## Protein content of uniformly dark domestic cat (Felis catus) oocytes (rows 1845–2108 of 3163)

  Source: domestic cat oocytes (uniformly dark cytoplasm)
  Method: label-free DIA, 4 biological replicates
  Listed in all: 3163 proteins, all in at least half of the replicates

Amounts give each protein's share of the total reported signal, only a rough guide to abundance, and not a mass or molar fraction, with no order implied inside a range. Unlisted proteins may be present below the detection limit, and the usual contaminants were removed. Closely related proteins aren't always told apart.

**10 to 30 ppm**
  ABCB1 – ATP binding cassette subfamily B member 1
  ABCF3 – ATP-binding cassette sub-family F member 3
  ABHD12 – Lysophosphatidylserine lipase ABHD12
  ABHD16A – Phosphatidylserine lipase ABHD16A
  ACBD7 – Acyl-CoA binding domain containing 7
  ACIN1 – Apoptotic chromatin condensation inducer in the nucleus
  ACSL5 – Long-chain-fatty-acid--CoA ligase
  ACYP1 – Acylphosphatase
  ADAP1 – ArfGAP with dual PH domains 1
  ADCK1 – AarF domain-containing protein kinase 1
  AKAP1 – A-kinase anchoring protein 1
  ALAD – Delta-aminolevulinic acid dehydratase
  ANKS4B – Ankyrin repeat and sterile alpha motif domain containing 4B
  AP1G1 – AP-1 complex subunit gamma
  AP1S2 – AP complex subunit sigma
  AP3D1 – AP-3 complex subunit delta-1
  APPL1 – DCC-interacting protein 13-alpha
  ARHGEF7 – Rho guanine nucleotide exchange factor 7
  ARMC10 – Armadillo repeat containing 10
  ART3 – NAD(P)(+)--arginine ADP-ribosyltransferase
  ASMTL – Acetylserotonin O-methyltransferase like
  ASRGL1 – Isoaspartyl peptidase/L-asparaginase
  ATG7 – Ubiquitin-like modifier-activating enzyme ATG7
  ATL3 – Atlastin GTPase 3
  ATP2B1 – Calcium-transporting ATPase
  AVL9 – AVL9 cell migration associated
  BAG5 – BAG family molecular chaperone regulator 5
  BAX – Apoptosis regulator BAX
  BCL2L1 – Bcl-2-like protein 1
  CA2H19orf25 – Chromosome A2 C19orf25 homolog
  CAB39 – Calcium binding protein 39
  CALB2 – Calretinin
  CALCOCO1 – Calcium-binding and coiled-coil domain-containing protein 1
  CALD1 – Caldesmon 1
  CAMK1 – calcium/calmodulin-dependent protein kinase
  CAMLG – Guided entry of tail-anchored proteins factor
  CARTPT – Cocaine- and amphetamine-regulated transcript protein
  CAT – Catalase
  CATSPER3 – Cation channel sperm associated 3
  CB3H15orf40 – Chromosome B3 C15orf40 homolog
  CCAR2 – Cell cycle and apoptosis regulator 2
  CCDC90B – Coiled-coil domain containing 90B
  CD47 – Leukocyte surface antigen CD47
  CERS5 – sphingosine N-acyltransferase
  CHMP4B – Charged multivesicular body protein 4B
  CIAO2B – Cytosolic iron-sulfur assembly component 2B
  CLTCL1 – Clathrin heavy chain
  CNOT1 – CCR4-NOT transcription complex subunit 1
  CNOT11 – CCR4-NOT transcription complex subunit 11
  CNOT3 – CCR4-NOT transcription complex subunit 3
  CNPY3 – Protein canopy homolog 3
  CNPY4 – Canopy FGF signaling regulator 4
  COCH – Cochlin
  COMMD2 – COMM domain containing 2
  COMMD3 – COMM domain-containing protein 3
  CP – Ceruloplasmin
  CPOX – Oxygen-dependent coproporphyrinogen-III oxidase, mitochondrial
  CPPED1 – Serine/threonine-protein phosphatase CPPED1
  CPQ – Carboxypeptidase Q
  CRKL – Crk-like protein
  CSNK2A2 – Casein kinase II subunit alpha
  CSRP2 – Cysteine and glycine-rich protein 2
  CUL3 – Cullin-3
  DCUN1D4 – DCN1-like protein
  DIABLO – Diablo IAP-binding mitochondrial protein
  DIPK2A – Divergent protein kinase domain 2A
  DNAJB1 – DnaJ heat shock protein family (Hsp40) member B1
  DNAJC10 – DnaJ homolog subfamily C member 10
  DNAJC8 – DnaJ homolog subfamily C member 8
  DNASE2 – Deoxyribonuclease-2-alpha
  DNM3 – Dynamin-2
  DRG2 – Developmentally-regulated GTP-binding protein 2
  ECPAS – Proteasome adapter and scaffold protein ECM29
  EHD1 – EH domain containing 1
  EIF2B5 – Translation initiation factor eIF2B subunit epsilon
  EIF3E – Eukaryotic translation initiation factor 3 subunit E
  EIF3H – Eukaryotic translation initiation factor 3 subunit H
  EIF3I – Eukaryotic translation initiation factor 3 subunit I
  ESRP1 – Epithelial splicing regulatory protein 1
  FAH – Fumarylacetoacetase
  FAM114A2 – Family with sequence similarity 114 member A2
  FAM98A – Family with sequence similarity 98 member A
  FAM98B – Family with sequence similarity 98 member B
  FASN – Fatty acid synthase
  FCSK – L-fucose kinase
  FIP1L1 – Pre-mRNA 3'-end-processing factor FIP1
  FKBP5 – peptidylprolyl isomerase
  FLAI-K – Ig-like domain-containing protein
  FLII – FLII actin remodeling protein
  FXN – Frataxin, mitochondrial
  GAPVD1 – GTPase-activating protein and VPS9 domain-containing protein 1
  GGA2 – Golgi associated, gamma adaptin ear containing, ARF binding protein 2
  GLT8D1 – Glycosyltransferase 8 domain-containing protein 1
  GMFB – Glia maturation factor
  GMPPA – GDP-mannose pyrophosphorylase A
  GNAQ – Guanine nucleotide-binding protein subunit alpha
  GNB1 – G protein subunit beta 1
  GOLPH3L – Golgi phosphoprotein 3 like
  H6PD – Hexose-6-phosphate dehydrogenase/glucose 1-dehydrogenase
  HDAC2 – histone deacetylase
  HOOK3 – Protein Hook homolog 3
  HSD17B11 – Estradiol 17-beta-dehydrogenase 11
  ICAM1 – Intercellular adhesion molecule 1
  IGBP1 – Immunoglobulin binding protein 1
  IKBKG – NF-kappa-B essential modulator
  ILKAP – Integrin-linked kinase-associated serine/threonine phosphatase 2C
  INTS9 – Integrator complex subunit 9
  IPO5 – Importin-5
  IPO7 – Importin 7
  IPO8 – Exportin-2
  IRF3 – Interferon regulatory factor 3
  ITGA6 – Integrin alpha-6
  ITGA7 – Integrin alpha-7
  KDM1A – Lysine-specific histone demethylase
  KIAA1191 – Putative monooxygenase p33MONOX
  KIF13B – Kinesin family member 13B
  KIF20A – Kinesin-like protein
  KNTC1 – Kinetochore associated 1
  LGMN – Legumain
  LIPA – Lipase
  LOC101087696 – RNA helicase
  LOC109496317 – Lipocalin/cytosolic fatty-acid binding domain-containing protein
  LOC768284 – Hypoxanthine phosphoribosyltransferase
  LUC7L3 – Luc7-like protein
  LYSMD4 – LysM and putative peptidoglycan-binding domain-containing protein 4
  LYZL6 – Golgi SNAP receptor complex member 2
  M3WIG1 – Uncharacterized protein
  M3X5X6 – Complement factor H
  MAP2K6 – mitogen-activated protein kinase kinase
  MARS1 – Methionine--tRNA ligase, cytoplasmic
  MAT2B – Methionine adenosyltransferase 2 subunit beta
  MCM3 – DNA replication licensing factor MCM3
  MCM4 – DNA replication licensing factor MCM4
  MCM7 – DNA replication licensing factor MCM7
  MCMBP – Mini-chromosome maintenance complex-binding protein
  MCUB – Calcium uniporter regulatory subunit MCUb
  ME1 – Malic enzyme
  MGAT5 – alpha-1,6-mannosyl-glycoprotein 6-beta-N-acetylglucosaminyltransferase
  MICU2 – Calcium uptake protein 2, mitochondrial
  MIEN1 – Migration and invasion enhancer 1
  MINDY3 – Ubiquitin carboxyl-terminal hydrolase MINDY
  MPRIP – Myosin phosphatase Rho-interacting protein
  MTRF1L – Peptide chain release factor 1-like, mitochondrial
  MTSS1 – MTSS I-BAR domain containing 1
  MYO1D – Unconventional myosin-Id
  NAGK – N-acetyl-D-glucosamine kinase
  NAMPT – Nicotinamide phosphoribosyltransferase
  NBAS – NBAS subunit of NRZ tethering complex
  NCK1 – Cytoplasmic protein
  NCKAP1 – Nck-associated protein 1
  NDUFAF3 – NADH dehydrogenase [ubiquinone] 1 alpha subcomplex assembly factor 3
  NDUFAF4 – NADH dehydrogenase [ubiquinone] 1 alpha subcomplex assembly factor 4
  NDUFB6 – NADH dehydrogenase [ubiquinone] 1 beta subcomplex subunit 6
  NECAP2 – NECAP endocytosis associated 2
  NFU1 – NFU1 iron-sulfur cluster scaffold homolog, mitochondrial
  NFXL1 – Nuclear transcription factor, X-box binding like 1
  NIF3L1 – NIF3-like protein 1
  NLRP4 – NLR family pyrin domain containing 4
  NLRX1 – NLR family member X1
  NQO2 – N-ribosyldihydronicotinamide:quinone dehydrogenase 2
  NSUN3 – NOP2/Sun RNA methyltransferase 3
  NTPCR – Nucleoside-triphosphatase, cancer-related
  NUDCD3 – NudC domain-containing protein 3
  OSBPL2 – Oxysterol-binding protein
  OSGEP – N(6)-L-threonylcarbamoyladenine synthase
  OSGEPL1 – ORM1-like protein
  P4HA2 – procollagen-proline 4-dioxygenase
  PAOX – Peroxisomal N(1)-acetyl-spermine/spermidine oxidase
  PAPSS1 – Bifunctional 3'-phosphoadenosine 5'-phosphosulfate synthase 1
  PDE12 – 2',5'-phosphodiesterase 12
  PDXK – Pyridoxal kinase
  PELP1 – Proline-, glutamic acid- and leucine-rich protein 1
  PEPD – Xaa-Pro dipeptidase
  PEX14 – Peroxisomal membrane protein PEX14
  PGM2L1 – Phosphoglucomutase 2 like 1
  PIP4P1 – Phosphatidylinositol-4,5-bisphosphate 4-phosphatase
  PLEC – Plectin
  PLEKHB1 – Pleckstrin homology domain containing B1
  PLK1 – Serine/threonine-protein kinase PLK
  PLOD1 – Procollagen-lysine,2-oxoglutarate 5-dioxygenase 1
  POFUT1 – GDP-fucose protein O-fucosyltransferase 1
  POGLUT1 – Protein O-glucosyltransferase 1
  POLI – DNA polymerase iota
  POLR2E – DNA-directed RNA polymerases I, II, and III subunit RPABC1
  PPA2 – inorganic diphosphatase
  PPAT – Amidophosphoribosyltransferase
  PPM1B – Protein phosphatase 1B
  PPM1G – Protein phosphatase 1G
  PPP6R1 – Protein phosphatase 6 regulatory subunit 1
  PRKAA1 – 5'-AMP-activated protein kinase catalytic subunit alpha-1
  PRKACA – cAMP-dependent protein kinase catalytic subunit alpha
  PRKRA – Interferon-inducible double-stranded RNA-dependent protein kinase activator A
  PRSS50 – Probable threonine protease PRSS50
  PSEN1 – Presenilin
  PTBP2 – Polypyrimidine tract-binding protein 2
  PTDSS2 – Phosphatidylserine synthase
  PTGR2 – Prostaglandin reductase 2
  PTRH2 – Peptidyl-tRNA hydrolase 2, mitochondrial
  PYGL – Alpha-1,4 glucan phosphorylase
  QKI – KH domain-containing RNA-binding protein QKI
  RAB11FIP1 – Rab11 family-interacting protein 1
  RAB3GAP1 – Rab3 GTPase-activating protein catalytic subunit
  RAF1 – RAF proto-oncogene serine/threonine-protein kinase
  RANGAP1 – Ran GTPase-activating protein 1
  RHOG – Rho-related GTP-binding protein RhoG
  RIGI – Antiviral innate immune response receptor RIG-I
  RINT1 – RAD50-interacting protein 1
  RP2 – Protein XRP2
  RUFY2 – RUN and FYVE domain-containing protein 2
  SAAL1 – Protein SAAL1
  SAFB – Scaffold attachment factor B
  SARNP – SAP domain-containing ribonucleoprotein
  SEC11A – Signal peptidase complex catalytic subunit SEC11
  SEC23A – Protein transport protein SEC23
  SEC24C – SEC24 homolog C, COPII coat complex component
  SELENBP1 – Methanethiol oxidase
  SEPTIN11 – Septin
  SERPINF1 – Serpin family F member 1
  SF3A1 – Splicing factor 3A subunit 1
  SFXN3 – Sidoreflexin
  SIRT5 – NAD-dependent protein deacylase sirtuin-5, mitochondrial
  SLC25A19 – Solute carrier family 25 member 19
  SLC26A6 – Solute carrier family 26 member 6
  SLC27A1 – Arachidonate--CoA ligase
  SLC35B2 – Adenosine 3'-phospho 5'-phosphosulfate transporter 1
  SLC39A14 – Metal cation symporter ZIP14
  SMARCA4 – SWI/SNF related, matrix associated, actin dependent regulator of chromatin, subfamily a, member 4
  SMC3 – Structural maintenance of chromosomes protein
  SNX18 – Sorting nexin
  SORT1 – Sortilin
  SPG7 – Mitochondrial inner membrane m-AAA protease component paraplegin
  SRRM2 – Serine/arginine repetitive matrix 2
  STX17 – Syntaxin-17
  STXBP2 – Syntaxin binding protein 2
  STXBP6 – Syntaxin-binding protein 6
  SUMF2 – Inactive C-alpha-formylglycine-generating enzyme 2
  SUN1 – Sad1 and UNC84 domain containing 1
  SUPV3L1 – ATP-dependent RNA helicase SUPV3L1, mitochondrial
  TARDBP – TAR DNA-binding protein 43
  TCEA1 – Transcription elongation factor
  TEX10 – Testis-expressed protein 10
  TGFBI – Transforming growth factor-beta-induced protein ig-h3
  TIMM21 – Mitochondrial import inner membrane translocase subunit Tim21
  TM9SF3 – Transmembrane 9 superfamily member
  TMEM192 – Transmembrane protein 192
  TMEM245 – Transmembrane protein 245
  TOM1L2 – Target of myb1 like 2 membrane trafficking protein
  TOR1AIP1 – Torsin-1A-interacting protein 1
  TPK1 – Thiamine pyrophosphokinase 1
  TRAPPC8 – Trafficking protein particle complex subunit 8
  TTC39C – Tetratricopeptide repeat domain 39C
  TTC4 – Tetratricopeptide repeat domain 4
  UBAP2 – Ubiquitin associated protein 2
  UCHL5 – Ubiquitin carboxyl-terminal hydrolase
  UMPS – Uridine 5'-monophosphate synthase
  UPF1 – Regulator of nonsense transcripts 1
  USE1 – Vesicle transport protein USE1
  USP15 – ubiquitinyl hydrolase 1
  USP40 – Ubiquitin carboxyl-terminal hydrolase 40
  USP7 – Ubiquitin carboxyl-terminal hydrolase 7
  VPS25 – Vacuolar protein-sorting-associated protein 25
  VTA1 – Vacuolar protein sorting-associated protein VTA1 homolog
  WDR91 – WD repeat-containing protein 91
  ZWILCH – Protein zwilch